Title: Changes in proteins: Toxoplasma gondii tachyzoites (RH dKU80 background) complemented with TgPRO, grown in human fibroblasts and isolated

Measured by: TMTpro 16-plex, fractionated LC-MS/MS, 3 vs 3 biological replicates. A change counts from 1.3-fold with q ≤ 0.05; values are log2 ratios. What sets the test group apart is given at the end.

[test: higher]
Gene	Protein	Log2 ratio	Same direction in	q
TGGT1_248670	V-type H(+)-translocating pyrophosphatase VP1	+1.7	3/3	0.004
TGGT1_300130	apical membrane antigen 1 domain-containing protein	+1.5	3/3	0.0008
TGGT1_238850	SAG-related sequence SRS22I	+1.2	3/3	0.009
TGGT1_232400	PAN domain-containing protein	+1.2	3/3	0.03
TGGT1_312950	Transmembrane protein	+1.1	3/3	0.001
TGGT1_286020	Uncharacterized protein	+0.9	3/3	0.003
TGGT1_411360	rhoptry kinase family protein	+0.9	3/3	0.02
TGGT1_287040	Micronemal protein 1 galectin-like domain-containing protein	+0.8	3/3	0.005
TGGT1_237800	dense granule protein GRA11	+0.8	3/3	0.05
TGGT1_278090	Toxoplasma gondii family A protein	+0.8	3/3	0.005
TGGT1_318525	Uncharacterized protein	+0.7	3/3	0.004
TGGT1_215775	rhoptry protein ROP8	+0.7	3/3	0.004
TGGT1_320200	SAG-related sequence SRS16A	+0.7	3/3	0.002
TGGT1_292260	SAG-related sequence SRS36B	+0.6	3/3	0.01
TGGT1_222370	SAG-related sequence SRS13	+0.6	3/3	0.04
TGGT1_268380	RNA recognition motif-containing protein	+0.5	3/3	0.05
TGGT1_320230	SAG-related sequence SRS15C	+0.5	3/3	0.01
TGGT1_267470	cold-shock DNA-binding domain-containing protein	+0.5	3/3	0.02
TGGT1_202930	Uncharacterized protein	+0.5	3/3	0.04

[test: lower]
Symbol	Name	Log2 ratio	Same direction in	q
TGGT1_320740	Transmembrane protein	-4.2	3/3	0.0002
TGGT1_201840	aspartyl protease ASP1	-2.0	3/3	0.03
TGGT1_261720	metal cation transporter, ZIP family protein	-1.6	3/3	9e-05
TGGT1_202900	zinc finger (CCCH type) motif-containing protein	-1.6	3/3	0.003
TGGT1_262050	rhoptry kinase family protein ROP39	-1.5	3/3	9e-05
TGGT1_237560	iron-sulfur cluster protein ISCU	-1.5	3/3	0.0008
TGGT1_265870B	pantoate-beta-alanine ligase	-1.4	3/3	9e-05
TGGT1_229140	MaoC family domain-containing protein	-1.4	3/3	0.001
TGGT1_254090	Cytochrome b5 heme-binding domain-containing protein	-1.3	3/3	0.03
TGGT1_214190	SAG-related sequence SRS46	-1.2	3/3	0.0006
TGGT1_366480	phosphofructokinase	-1.2	3/3	0.02
TGGT1_265870A	pantoate-beta-alanine ligase	-1.1	3/3	0.0005
TGGT1_301210	putative NAD(P) transhydrogenase subunit beta	-1.0	3/3	0.03
TGGT1_255400	Transmembrane protein	-1.0	3/3	0.01
TGGT1_281400	phosphofructokinase domain-containing protein	-1.0	3/3	0.01
TGGT1_236890	Transmembrane protein	-0.9	3/3	0.03
TGGT1_281580	putative PP2C	-0.9	3/3	0.01
TGGT1_309930	melibiase subfamily protein	-0.8	3/3	0.02
TGGT1_270240	MAG1 protein	-0.8	3/3	0.01
TGGT1_211290	rhoptry protein ROP15	-0.8	3/3	0.01
TGGT1_264660	SAG-related sequence SRS44	-0.7	3/3	0.04
TGGT1_235700	sedoheptulose-1,7-bisphosphatase	-0.7	3/3	0.006
TGGT1_294840	zinc finger (CCCH type) motif-containing protein	-0.7	3/3	0.02
TGGT1_269000	ABC transporter family protein	-0.7	3/3	0.0005
TGGT1_320190	SAG-related sequence SRS16B	-0.7	3/3	0.004
TGGT1_261400	Transmembrane protein	-0.7	3/3	0.02
TGGT1_215980	Transmembrane protein	-0.7	3/3	0.03
TGGT1_286450	dense granule protein GRA5	-0.6	3/3	0.003
TGGT1_227280	dense granule protein GRA3	-0.6	3/3	0.02
TGGT1_209100	PUB domain-containing protein	-0.6	3/3	0.02
TGGT1_301160	SAG-related sequence SRS19C	-0.6	3/3	0.003
TGGT1_212900	Uncharacterized protein	-0.6	3/3	0.04
TGGT1_315410	SAG-related sequence SRS53F	-0.6	3/3	0.007
TGGT1_285870	SAG-related sequence SRS20A	-0.5	3/3	0.01
TGGT1_254000	Uncharacterized protein	-0.5	3/3	0.009
TGGT1_307605	Transmembrane protein	-0.5	3/3	0.02
TGGT1_322000	myosin-light-chain kinase	-0.5	3/3	0.01
TGGT1_308950	histidine acid phosphatase superfamily protein	-0.5	3/3	0.008
TGGT1_275440	dense granule protein GRA6	-0.5	3/3	0.03
TGGT1_237015	Transmembrane protein	-0.5	3/3	0.01
TGGT1_319340	Kelch motif protein	-0.5	3/3	0.03
TGGT1_304740	rhoptry kinase family protein ROP35	-0.4	3/3	0.008
TGGT1_320630	phosphotransferase enzyme family protein	-0.4	3/3	0.003
TGGT1_297150	MORN repeat-containing protein	-0.4	3/3	0.03
TGGT1_226380	Transmembrane protein	-0.4	3/3	0.03
TGGT1_232000	Transmembrane protein	-0.4	3/3	0.01
TGGT1_288650	dense granule protein GRA12	-0.4	3/3	0.02
TGGT1_270320	protein phosphatase 2C domain-containing protein	-0.4	3/3	0.01

The comparison: RNA-binding-deficient TgPRO mutant vs wild-type TgPRO, both at ambient 21% oxygen. TgPRO is a CCCH-type zinc finger RNA-binding protein that Toxoplasma gondii needs to thrive at high density under ambient oxygen, where its loss raises reactive oxygen species and disturbs mitochondrial function. Here, parasites expressing an RNA-binding-deficient TgPRO are compared with parasites expressing the wild-type protein, both grown in human fibroblasts for 40 h at 21% oxygen and then isolated from their host cells.

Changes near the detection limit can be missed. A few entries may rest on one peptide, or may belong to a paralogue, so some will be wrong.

Proteins that fall in the mutant include the iron-sulfur cluster scaffold ISCU, two phosphofructokinases, sedoheptulose-1,7-bisphosphatase and a putative NAD(P) transhydrogenase, consistent with TgPRO supporting iron-sulfur assembly and carbon metabolism. The largest single change is an uncharacterized transmembrane protein (TGGT1_320740), and the V-type proton-pumping pyrophosphatase VP1 is the most increased protein. Because the two lines are separately complemented parasites, some shifts in variable surface antigen (SRS) families may reflect clonal differences.